NAE 24:0

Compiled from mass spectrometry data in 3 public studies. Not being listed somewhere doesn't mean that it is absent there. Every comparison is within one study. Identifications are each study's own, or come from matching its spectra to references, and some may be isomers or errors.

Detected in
  ear skin (Mus musculus); 1 study
  lung (Mus musculus); 1 study
  liver (Mus musculus); 1 study
  brain (Mus musculus); 1 study